Title: Anapc15 Anaphase-promoting complex subunit 15, Mus musculus [P60007]

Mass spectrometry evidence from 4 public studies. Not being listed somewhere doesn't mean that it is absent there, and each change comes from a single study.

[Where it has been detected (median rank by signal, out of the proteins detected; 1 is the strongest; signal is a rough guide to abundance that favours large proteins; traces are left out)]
• mast cells | no. 3700 of 6600 (1 study)
• muscle stem cells | no. 4600 of 6900 (1 study)
• pancreatic cancer cells | no. 4700 of 7100 (1 study)

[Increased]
• IgE and IL-4 vs untreated, in cultured primary mouse mast cells: 1.6-fold (n=4)

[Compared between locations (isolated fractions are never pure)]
• nucleus vs cytosol, in mouse neural stem cells: 1.8-fold lower (n=4)